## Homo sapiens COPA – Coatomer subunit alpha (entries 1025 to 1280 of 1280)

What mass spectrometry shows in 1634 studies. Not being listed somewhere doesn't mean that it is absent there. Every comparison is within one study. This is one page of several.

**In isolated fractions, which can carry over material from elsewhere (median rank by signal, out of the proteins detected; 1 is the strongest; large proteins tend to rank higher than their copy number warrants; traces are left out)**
• RS4;11 cells, cell surface	#360 of 2600 (1 study)
• ascites, extracellular vesicles	#340 of 2400 (2 studies, 270 to 400)
• MDA-MB-231 cells, culture medium	#360 of 2700 (3 studies, 270 to 520)
• brain microvascular endothelial cells, extracellular vesicles (Homo sapiens with Escherichia coli)	#240 of 1200 (1 study)
• bronchoalveolar lavage fluid, depleted of abundant proteins	#290 of 1700 (1 study)
• spinal cord, synaptoneurosomes	#530 of 5500 (1 study)
• BxPC-3 cells, extracellular vesicles (Homo sapiens with Rattus norvegicus)	#220 of 960 (1 study)
• glioblastoma cells, culture medium	#340 of 2300 (2 studies, 310 to 380)
• nasal epithelial cells, mucus	#450 of 4000 (1 study)
• appendix, lysosome-enriched fraction	#340 of 2100 (1 study)
• REH cells, cell surface	#350 of 2300 (1 study)
• pancreatic cancer cells, culture medium	#270 of 1300 (1 study)
• MT-2 cells, culture medium (Homo sapiens with human T-lymphotropic virus 1)	#220 of 830 (1 study)
• A549 cells, culture medium	#280 of 1400 (1 study)
• keratinocytes, integrin adhesion complexes	#290 of 1500 (1 study)
• UM-UC-3 cells, extracellular matrix	#190 of 650 (1 study)
• substantia nigra pars compacta, neuromelanin granules	#260 of 1200 (1 study)
• Huh7 cells, polysomes (Homo sapiens with Dengue virus)	#230 of 880 (1 study)
• Caco-2 cells, membranes	#390 of 2600 (1 study)
• PNT2 cells, membranes	#420 of 3000 (1 study)
• U2OS cells, SDS-insoluble fraction	#240 of 1000 (1 study)
• angular gyrus, Sarkosyl-soluble fraction	#490 of 4000 (1 study)
• OE21 cells, culture medium	#270 of 1200 (1 study)
• SUIT-2 cells, culture medium	#340 of 1900 (1 study)
• iPSC-derived astrocytes, extracellular vesicles	#470 of 3600 (1 study)
• liver, low-speed pellet	#470 of 3600 (1 study)
• KM12L4a cells, culture medium	#410 of 2700 (1 study)
• trophectoderm stem cells, cell surface	#250 of 1000 (1 study)
• MDA-MB-231 cells, nucleus	#530 of 4600 (1 study)
• SW480 cells, extracellular vesicles	#360 of 2000 (1 study)
• BV-173 cells, cell surface	#400 of 2500 (1 study)
• TOM-1 cells, cell surface	#380 of 2300 (1 study)
• fetal cortex cerebroids, soluble ECM fraction	#420 of 2800 (1 study)
• IMR-90 cells, lysosomes	#290 of 1300 (1 study)
• HEK293F cells, microsomes	#480 of 3500 (1 study)
• HEK293F cells, nucleus	#590 of 5100 (1 study)
• A549 cells, early endosomes (Homo sapiens with Influenza A virus)	#710 of 7400 (1 study)
• U2OS cells, nucleus	#460 of 3100 (1 study)
• DiFi cells, extracellular nanoparticles	#300 of 1300 (1 study)
• SEM cells, cell surface	#410 of 2400 (1 study)
• HEK293F cells, cytoplasm	#630 of 5700 (1 study)
• HUVEC, extracellular matrix deposit	#350 of 1700 (1 study)
• MIA PaCa-2 cells, membranes	#400 of 2300 (1 study)
• MOLM-13 cells, mitochondria	#390 of 2100 (1 study)
• HEK293 cells, exported nanoparticle-condensate complexes	#440 of 2500 (1 study)
• Ewing sarcoma xenograft tumors, plasma membrane (Homo sapiens with Mus musculus)	#380 of 1800 (1 study)
• 3D bone model, culture medium	#420 of 2300 (1 study)
• SUP-B15 cells, cell surface	#430 of 2300 (1 study)
• PANC-1 cells, extracellular vesicles	#460 of 2500 (1 study)
• MDA-MB-231 cells, extracellular vesicles	#390 of 1800 (2 studies, 320 to 460)
• blood plasma, extracellular vesicles	#480 of 2700 (2 studies, 430 to 540)
• MDA-MB-231 cells, membranes	#620 of 4300 (1 study)
• HCT116 cells, nucleus	#560 of 3500 (3 studies, 230 to 570)
• SH-SY5Y cells, cell surface	#460 of 2300 (1 study)
• Caco-2 cells, culture medium	#430 of 2100 (2 studies, 410 to 450)
• retina, RIPA buffer extract	#640 of 4600 (1 study)
• cerebral cortex, synaptoneurosomes	#700 of 5400 (1 study)
• pancreatic cancer stem cells, culture medium	#360 of 1400 (1 study)
• LN-308 cells, culture medium	#310 of 1100 (1 study)
• endothelial cells, extracellular vesicles	#320 of 1100 (1 study)
• KG-1a cells, SMA-resistant membranes	#510 of 2700 (1 study)
• HT-29 cells, extracellular vesicles	#480 of 2300 (1 study)
• HEK293 cells, mitochondria	#710 of 5000 (2 studies, 650 to 760)
• THP-1 macrophages, lipid droplets	#400 of 1600 (1 study)
• HEK293T cells, culture medium	#400 of 1600 (1 study)
• MIA PaCa-2 cells, culture medium	#520 of 2600 (2 studies, 330 to 700)
• MDS-L cells, nucleus	#500 of 2400 (1 study)
• kidney tubulointerstitium, cellular fraction	#460 of 2000 (1 study)
• BEAS-2B cells, cytoplasm	#640 of 3800 (1 study)
• PLB-985 cells, extracellular vesicles	#410 of 1500 (1 study)
• KE-37 cells, centrosomes	#580 of 3000 (1 study)
• BJ fibroblasts, protein aggregates	#410 of 1500 (1 study)
• cerebral cortex, sarkosyl-insoluble fraction	#460 of 1800 (1 study)
• RKO cells, culture medium	#500 of 2200 (1 study)
• BxPC-3 cells, culture medium	#540 of 2600 (1 study)
• U937 cells, culture medium	#500 of 2100 (1 study)
• myeloma plasma cells, cell surface	#490 of 2000 (1 study)
• PLB-985 cells, extracellular vesicles (Homo sapiens with Aspergillus fumigatus)	#430 of 1500 (1 study)
• SHEP21N cells, membranes	#630 of 3200 (1 study)
• seminal plasma, extracellular vesicles	#520 of 2200 (1 study)
• HFFF-TERT fibroblasts, cell surface	#490 of 1900 (2 studies, 240 to 740)
• pancreatic cancer cell lines, cell surface	#680 of 3600 (1 study)
• neutrophils, cytosol	#440 of 1500 (1 study)
• fetal cortex cerebroids, cellular CHAPS-soluble fraction	#610 of 2700 (1 study)
• pancreatic cancer cell lines, nucleus	#630 of 2800 (1 study)
• HT-29 cells, culture medium	#550 of 2200 (1 study)
• myotubes, culture medium	#600 of 2500 (1 study)
• dental pulp stem cells, culture medium	#580 of 2300 (1 study)
• iPSC-derived astrocytes, culture medium	#680 of 3100 (1 study)
• THP-1 cells, culture medium	#540 of 2000 (1 study)
• LoVo cells, culture medium	#560 of 2100 (1 study)
• SW480 cells, culture medium	#880 of 5100 (1 study)
• WI-26 fibroblasts, culture medium	#550 of 2000 (1 study)
• HCT116 cells, culture medium	#620 of 2400 (2 studies, 530 to 700)
• NGP cells, plasma membrane	#930 of 5500 (1 study)
• PANC-1 cells, culture medium	#670 of 2800 (1 study)
• MDA-MB-231 cells, cytosol	#820 of 4200 (1 study)
• 16HBE14o- cells, microvesicles	#780 of 3800 (1 study)
• glioblastoma cells, mitochondria-associated membranes	#1100 of 7500 (1 study)
• HCT116 cells, mitochondria	#680 of 2700 (1 study)
• KBM-7 cells, chromatin	#750 of 3200 (1 study)
• glomerulus, cellular fraction	#630 of 2300 (1 study)
• COLO 205 cells, culture medium	#630 of 2200 (1 study)
• SH-SY5Y cells, mitochondria	#730 of 3000 (1 study)
• apoptotic bodies, extracellular vesicles	#650 of 2200 (1 study)
• mesenchymal stromal cells, extracellular vesicles	#650 of 2200 (1 study)
• HEK293F cells, cytosol	#750 of 2900 (1 study)
• A549 cells, late endosomes (Homo sapiens with Influenza A virus)	#1200 of 7200 (1 study)
• HEK293 cells, nucleoplasm	#920 of 3700 (2 studies, 880 to 960)
• neuroblastoma xenograft, plasma membrane	#1000 of 4400 (1 study)
• colorectal cancer organoids, culture medium	#1000 of 3700 (1 study)
• iPSC-derived motor neurons, synaptosomes	#1000 of 3300 (1 study)
• SU-DHL-5 cells, chromatin	#1000 of 3400 (1 study)
• 16HBE14o- cells, microvesicles (Homo sapiens with Mycobacteroides abscessus)	#1200 of 4500 (1 study)
• Huh7 cells, nucleus	#1200 of 4200 (1 study)
• IMR-90 cells, soluble fraction	#1600 of 7100 (1 study)
• HEK293 cells, chromatin	#1300 of 4500 (1 study)

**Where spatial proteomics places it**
• dense cytosol	MRC-5 cells, fibroblasts
• cytosol	U2OS cells, NCI-H1568 cells, THP-1 cells, iPSC-CMs
• cytoplasm	MRC-5 cells, HCT116 cells

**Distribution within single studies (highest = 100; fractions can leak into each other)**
• thyroid cancer cells 100, kidney cancer cell lines 82, pleura cancer cell lines 74, soft tissue cancer cell lines 62, down to autonomic ganglia cancer cell lines 28
• hepatic stellate cells 100, liver sinusoidal endothelial cells 86, hepatocytes 79, Kupffer cells 42
• foreskin fibroblasts 100, embryoid bodies 55, induced pluripotent stem cells 52
• EBV B lymphoblastoid cells cell surface 100, BEL-1 cells cell surface 79, KOPN-8 cells cell surface 68, REH cells cell surface 62, down to BV-173 cells cell surface 38
• Mono-Mac-6 cells 100, THP-1 cells 96, SD-1 cells 93, MM6 cells 92, down to RS4;11 cells 49
• iPSC-derived endothelial cells 100, HUVEC 92, induced pluripotent stem cells 34
• fractions of trophectoderm stem cells: nanovesicles 100, whole 60, extracellular vesicles 24
• PLC/PRF/5 cells 100, SNU-387 cells 75, HuH-6 cells 72, HepG2 cells 67, down to PH5CH hepatocytes 40
• Panc 10.05 cells 100, SW1990 cells 98, AsPC-1 cells 83, PANC-1 cells 69, down to MIA PaCa-2 cells 42
• PLC/PRF/5 cells 100, SNU-387 cells 76, Huh-6 cells 72, HepG2 cells 67, down to PH5CM-LTb1 cells 39
• PANC-1 cells 100, PANC-1 and stellate cell co-culture 79, pancreatic stellate cells 28
• PANC-1 cells 100, PANC-1 and stellate cell co-culture 90, pancreatic stellate cells 24
• bone marrow reticulocytes 100, reticulocytes 13
• gastric tumor tissue 100, gastric tumor tissue immune cells 49, gastric tumor stroma 47
• fractions of neural stem cells: cytosol 100, whole 87, nucleus 43
• fractions of MDA-MB-231 cells: small extracellular vesicles 100, blebbisomes 58, motile vesicles 40, large extracellular vesicles 29

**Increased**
• actinomycin D + nutlin-3a vs untreated [human A549 lung carcinoma cells (lysate)]: 1.7× (n=3)
• severe calcific aortic stenosis vs non-stenotic controls [aortic valve tissue from human patients]: 3.5× (n=9)
• ulcerative colitis affected area vs control [ascending colon biopsies from pediatric patients]: 1.5× (n=30)
• bone marrow (immature) reticulocytes vs circulating reticulocytes [human bone marrow reticulocytes vs human circulating reticulocytes isolated from peripheral blood]: 7.2× (n=4)
• triple-negative breast tumor vs matched adjacent non-tumor tissue [surgically resected breast tissue from patients with triple-negative breast cancer]: 2× (n=9)
• SARS-CoV-2 infection (24 h) vs mock [human Calu-3 cells]: 1.4× (n=3)
• conversion into adipocyte-like cells vs non-converted fibroblasts [normal human dermal fibroblasts cultured in vitro]: 2.7× (n=6)
• Barrett's esophagus vs normal esophagus [esophageal biopsies from humans]: 2.4× (n=5)
• GTPBP8 knockout vs wild type [mitochondria isolated from human HEK293 cells]: 1.8× (n=3)
• AIFM1 knockout vs wild type [AIFM1 complex size-exclusion fractions (100-200 kDa) of lysates from human HEK293T cells]: 1.5× (n=4)
• MG132 vs DMSO in cysteine-free medium [human HEK293T cells]: 2.2× (n=4)
• LYSET knockout vs wild type [lysosomes purified from human HEK293T cells]: 2.1× (n=3)
• day 12 of hepatogenic differentiation vs day 0 undifferentiated [human induced pluripotent stem cells undergoing hepatogenic differentiation]: 2× (n=4)
• day 12 of HC3X differentiation vs day 0 undifferentiated [human induced pluripotent stem cells undergoing hepatogenic differentiation]: 2.1× (n=4)
• day 20 of HC3X differentiation vs day 0 undifferentiated [human induced pluripotent stem cells undergoing hepatogenic differentiation]: 2× (n=4)
• induced hepatocytes vs iPSCs, both control [induced hepatocytes differentiated from human iPSCs in culture vs human induced pluripotent stem cells]: 2.3× (n=5)
• iPSC 201B7 vs parental dermal fibroblasts [human induced pluripotent stem cells 201B7 vs human dermal fibroblasts HDF1388 in culture]: 2.5× (n=3)
• JC polyomavirus infection (day 21) vs mock infection [small extracellular vesicles from the supernatant of human iPSC-derived astrocytes]: 1.7× (n=4)
• JC polyomavirus infection (day 28) vs mock infection [small extracellular vesicles from the supernatant of human iPSC-derived astrocytes]: 2.1× (n=4)
• TNFα and IL-1β stimulation (14 days) vs unstimulated [small extracellular vesicles from the supernatant of human iPSC-derived astrocytes]: 2.1× (n=5)
• iPSC-derived endothelial cells (day 21) vs undifferentiated iPSCs [human iPSC-derived endothelial cells vs human induced pluripotent stem cells]: 2.6× (n=3)
• day 17 of differentiation vs day 0 [human induced pluripotent stem cells differentiated into keratinocytes in culture]: 1.9× (n=5)
• day 4 of differentiation vs day 0 iPSCs [human Ff-I01 iPSCs differentiated into hepatocyte-like cells in 2D culture]: 1.6× (n=2)
• day 11 of differentiation vs day 0 iPSCs [human Ff-I01 iPSCs differentiated into hepatocyte-like cells in 2D culture]: 1.4× (n=3)
• day 13 of differentiation vs day 0 iPSCs [human Ff-I01 iPSCs differentiated into hepatocyte-like cells in 2D culture]: 1.6× (n=3)
• day 17 of differentiation vs day 0 iPSCs [human Ff-I01 iPSCs differentiated into hepatocyte-like cells in 2D culture]: 1.8× (n=2)
• day 21 of differentiation vs day 0 iPSCs [human Ff-I01 iPSCs differentiated into hepatocyte-like cells in 2D culture]: 2.9× (n=3)
• severe alcohol-related hepatitis vs healthy liver [RIPA-insoluble protein fraction of human liver tissue]: 3.4× (n=11)
• severe alcohol-related hepatitis vs alcohol-related cirrhosis [RIPA-insoluble protein fraction of human liver tissue]: 1.6× (n=11)
• 10 nM R1881 vs ethanol vehicle [human LNCaP cells grown in charcoal-stripped serum medium]: 1.7× (n=3)
• CL1-5 cell line vs CL1-0 cell line [membrane proteins from human lung adenocarcinoma cell lines]: 1.7× (n=3)
• TGF-β1 (10 days) vs untreated [human MCF10A cells]: 1.6× (n=2)
• palbociclib (7 days) vs DMSO, in serum-containing medium [human MDA-MB-231 breast cancer cells]: 1.4× (n=2)
• palbociclib (7 days) vs DMSO, serum-free medium for the last 24 h [human MDA-MB-231 breast cancer cells]: 1.4× (n=3)
• palbociclib (7 days) vs DMSO [serum-free culture medium of human MDA-MB-231 breast cancer cells]: 1.5× (n=3)
• JWJ-01-306 (5 days) vs DMSO [human pancreatic ductal adenocarcinoma cells]: 1.6× (n=3)
• sotorasib plus JWJ-01-306 vs sotorasib alone (5 days) [human pancreatic ductal adenocarcinoma cells]: 1.6× (n=3)
• hypoxia vs normoxia, both at pH 6.4 [human SW1222 colorectal cancer cells]: 1.5× (n=3)

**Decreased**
• HIV-1 and SARS-CoV-2 co-infection vs mock [primary human brain astrocytes cultured from healthy cortical tissue]: 1.4× (n=3)
• c9+FTLD-TDP vs healthy control [brain tissue from human donors]: 1.9× (n=10)
• doxycycline-induced anti-PRSS35 shRNA vs anti-PRSS35 shRNA without doxycycline (DMSO) [extracellular matrix purified from cultured human dermal fibroblasts with inducible shRNA, treated with sorbitol]: 1.5× (n=3)
• 90 days of differentiation vs undifferentiated stem cells [human neocortex-derived neuroepithelial stem cell cultures]: 1.7× (n=3)
• cerebral amyloid angiopathy vs non-demented controls (Braak 0-3) [frontal cortex tissue homogenates from human donors]: 1.9× (n=5)
• narciclasine (24 h) vs DMSO [human HMC3 microglial cells]: 1.5× (n=3)
• poliovirus (3 h) vs mock [polysomes isolated from human Huh7 cells]: 1.7× (n=3)
• differentiation day 2 (48 h) vs proliferating myoblasts (day -1) [immortalized human KM155C25 skeletal muscle satellite cells]: 1.3× (n=3)
• differentiation day 3 (72 h) vs proliferating myoblasts (day -1) [immortalized human KM155C25 skeletal muscle satellite cells]: 1.3× (n=3)
• differentiation day 4 (96 h) vs proliferating myoblasts (day -1) [immortalized human KM155C25 skeletal muscle satellite cells]: 1.3× (n=3)
• co-culture with neural progenitor cells vs spheroids alone [human MCF-7 breast cancer cells FACS-sorted from 3D spheroids]: 1.4× (n=4)
• formalin-fixed paraffin-embedded vs fresh frozen preservation [WHO grade I meningioma tumour tissue from patients]: 2× (n=8)
• acinar cell carcinoma vs normal [formalin-fixed paraffin-embedded pancreas tissue from people]: 1.6× (n=9)
• pancreatoblastoma vs normal [formalin-fixed paraffin-embedded pancreas tissue from people]: 2.5× (n=9)
• pancreatic ductal adenocarcinoma vs normal [formalin-fixed paraffin-embedded pancreas tissue from people]: 1.7× (n=9)
• oxaliplatin vs untreated, both with OGT knockdown [human SW620 colorectal cancer cells]: 1.8× (n=3)
• reconditioning with whole blood vs decellularized [tissue-engineered human veins]: 1.4× (n=15)

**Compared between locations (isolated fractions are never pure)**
• embryonal carcinoma cells vs foreskin fibroblasts [Homo sapiens]: 1.5× lower (n=3)
• late vs early endosomes, infected without amphotericin B [Homo sapiens A549 cells]: 1.7× lower (n=3)
• EV-rich SEC fraction vs bulk protein SEC fraction [Homo sapiens ascites]: 13× higher (n=12)
• density fraction 7 (mitochondria-enriched EVs) vs fraction 4 (endo-lysosomal-enriched EVs) [extracellular vesicles isolated by density gradient from postmortem brain tissue of individuals with Alzheimer's disease]: 1.9× higher (n=8)
• P1 subpopulation vs unfractionated bulk sEVs [Homo sapiens cardiac progenitor cells extracellular vesicles]: 1.5× lower (n=4)
• nucleus vs cytosol, resting cells [Homo sapiens CD4+ T cells]: 2.7× lower (n=3)
• membrane/organelle fraction vs cytosol, resting cells [Homo sapiens CD4+ T cells]: 1.7× lower (n=3)
• isolated cerebral vessels vs bulk cortical tissue [cortical brain tissue of healthy adult humans]: 1.9× higher (n=4)
• nucleus vs cytoplasm in mock-infected cells [Homo sapiens cultured cells]: 10× lower (n=4)
• cultured fibroblasts vs cultured keratinocytes [Homo sapiens]: 2.5× higher (n=5)
• exomeres vs extracellular vesicle pellet, 2D culture [conditioned medium of human DiFi colorectal cancer cells]: 2.4× lower (n=3)
• supermeres vs extracellular vesicle pellet, 2D culture [conditioned medium of human DiFi colorectal cancer cells]: 3.4× lower (n=3)
• exomeres vs extracellular vesicle pellet, 3D culture [conditioned medium of human DiFi colorectal cancer cells]: 5× lower (n=3)
• supermeres vs extracellular vesicle pellet, 3D culture [conditioned medium of human DiFi colorectal cancer cells]: 4.6× lower (n=3)
• embryonic stem cells vs foreskin fibroblasts [Homo sapiens]: 1.9× lower (n=3)
• epithelium overlying fibroblastic foci vs IPF alveoli [laser-capture microdissected formalin-fixed lung tissue from humans]: 1.6× higher (n=11)
• fibroblastic foci vs IPF alveoli [laser-capture microdissected formalin-fixed lung tissue from humans]: 1.8× higher (n=12)
• fibroblasts vs iPSCs [Homo sapiens]: 1.9× higher (n=3)
• foreskin fibroblasts vs H9 embryonic stem cells [Homo sapiens]: 1.6× higher (n=3)
• foreskin fibroblasts vs HS980 embryonic stem cells [Homo sapiens]: 1.4× higher (n=3)
• nuclear vs cytoplasmic fraction, mock-infected [Homo sapiens foreskin fibroblasts]: 5.8× lower (n=3)
• tumor cell regions vs cancer-associated fibroblast regions [Homo sapiens]: 2× higher (n=3)
• plasma membrane vs crude membrane in hCMEC/D3 cells [Homo sapiens hCMEC/D3 cells]: 1.6× lower (n=3)
• HepG2 cells vs PH5CH hepatocytes [Homo sapiens]: 1.7× higher (n=3)
• HUVECs vs iPSCs [Homo sapiens]: 2.3× higher (n=3)
• blood vessels vs alveoli [laser-microdissected formalin-fixed paraffin-embedded lung sections from people with idiopathic pulmonary fibrosis]: 1.9× lower (n=3)
• MoVes vs small EVs [extracellular vesicles from human MDA-MB-231 breast cancer cells]: 2.4× lower (n=3)
• nucleus vs whole cell input [human neural stem cells]: 2× lower (n=4)
• nucleus vs cytosol [human neural stem cells]: 2.3× lower (n=4)
• stroma vs tumor epithelium [Homo sapiens]: 1.5× lower (n=15)
• PC3 vs 22RV1 cells, both vehicle controls in full medium [Homo sapiens]: 2.5× higher (n=2)
• SCC-25 cells vs HSC-6 cells [Homo sapiens]: 1.9× higher (n=3)
• small extracellular vesicles vs cell lysate [human SW480 colorectal cancer cells]: 2.5× lower (n=3)
• large extracellular vesicles vs cell lysate [human SW480 colorectal cancer cells]: 2.1× lower (n=3)
• small extracellular vesicles vs cell lysate [human SW620 colorectal cancer cells]: 4.5× lower (n=3)
• large extracellular vesicles vs cell lysate [human SW620 colorectal cancer cells]: 2.3× lower (n=3)
• extracellular vesicles vs whole cell lysate [Homo sapiens trophectoderm stem cells]: 2.2× lower (n=6)

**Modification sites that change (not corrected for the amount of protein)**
• K411 ubiquitination (diGly remnant on lysine) (P53621): CCNF knockout vs wild type [human SH-SY5Y cells]: 1.6× higher (n=4)
• K441 ubiquitination (GlyGly-lysine) (P53621): TRAF7 knockdown vs GFP shRNA control [human meningeal cells derived from primary cells, cultured in vitro]: 2.3× lower (n=3)
• K825 acetylation (P53621): HDAC3 knockout with catalytically inactive HDAC3 vs wild type [human HAP1 cells]: 1.6× higher (n=3)
• S173 phosphorylation (P53621): SARS-CoV-2 infection (24 h) vs mock [human A549-ACE2 cells]: 2.9× higher (n=3)
• S173 phosphorylation (P53621): monkeypox virus infection (12 h) vs mock [human foreskin fibroblast HFF-1 cells]: 2× higher (n=5)
• S173 phosphorylation (P53621): monkeypox virus infection (24 h) vs mock [human foreskin fibroblast HFF-1 cells]: 4.5× higher (n=5)
• S173 phosphorylation (P53621): activation for 6 h vs unstimulated [human Jurkat T cells]: 2.4× higher (n=3)
• S173 phosphorylation (P53621): activation for 18 h vs unstimulated [human Jurkat T cells]: 2.7× higher (n=3)
• S173 phosphorylation (P53621): USP7 inhibitor (4 h) vs untreated [human retinal pigment epithelial cells]: 1.3× higher (n=2)
• S173 phosphorylation (P53621): DYRK1B-SFB overexpression (doxycycline, 36 h) vs DYRK1B control line [human RPE1 epithelial cells]: 1.8× lower (n=2)
• S173 phosphorylation (P53621): DYRK1A(WT)-SFB overexpression vs parental [human RPE-1 retinal pigment epithelial cells]: 1.4× lower (n=4)
• S173 phosphorylation (P53621): kinase-dead DYRK1A(K188R)-SFB vs wild-type DYRK1A-SFB overexpression [human RPE-1 retinal pigment epithelial cells]: 1.5× higher (n=4)
• S173 phosphorylation (P53621): MRTX1257 (72 h) vs DMSO [human SW837 colorectal cancer cells]: 1.6× lower (n=4)
• S179 phosphorylation (P53621): okadaic acid vs untreated [human retinal pigment epithelial cells]: 1.3× higher (n=3)
• S402 phosphorylation (P53621): CT45 siRNA vs control siRNA, untreated [human 59M ovarian cancer cells]: 1.7× higher (n=4)
• S402 phosphorylation (P53621): SARS-CoV-2 infection (24 h) vs mock [human A549-ACE2 cells]: 3.9× higher (n=3)
• S402 phosphorylation (P53621): CRP-XL (10 µg/ml, 5 min) vs resting [washed blood platelets from healthy adult volunteers]: 1.4× lower (n=5)
• S402 phosphorylation (P53621): orthochromatic stage vs polychromatophilic stage [FACS-sorted erythroid cells from in vitro differentiation of human CD34+ hematopoietic stem and progenitor cells]: 2.8× lower (n=4)
• S402 phosphorylation (P53621): z-VAD-FMK added to carfilzomib vs carfilzomib alone [human MM.1S multiple myeloma cells]: 1.9× higher (n=3)
• S402 phosphorylation (P53621): vvDD-IL2 vaccinia virus infection vs mock [human PANC-1 pancreatic carcinoma cells]: 8.6× higher (n=4)
• S402 phosphorylation (P53621): 4 days vs 0 min of differentiation [human pluripotent stem cells differentiating into cerebral organoids]: 1.4× lower (n=4)
• S402 phosphorylation (P53621): 8 days vs 0 min of differentiation [human pluripotent stem cells differentiating into cerebral organoids]: 1.3× lower (n=4)
• S814 phosphorylation (P53621): vvDD-IL2 vaccinia virus infection vs mock [human PANC-1 pancreatic carcinoma cells]: 2.9× higher (n=4)
• S824 phosphorylation (P53621): vvDD-IL2 vaccinia virus infection vs mock [human PANC-1 pancreatic carcinoma cells]: 3.4× higher (n=4)
• S895 phosphorylation (P53621): cisplatin for 24 h vs untreated, V5 control cells [human OVCAR5 ovarian cancer cells]: quantified only in V5 untreated (n=4)
• S924 phosphorylation (P53621): 10% serum (10 min) vs untreated [human HepG2 cells]: 13× higher (n=4)
• T591 phosphorylation (P53621): DYRK1A(WT)-SFB overexpression vs parental [human RPE-1 retinal pigment epithelial cells]: 1.3× higher (n=4)
• T821 phosphorylation (P53621): okadaic acid vs untreated [human retinal pigment epithelial cells]: 2.4× higher (n=3)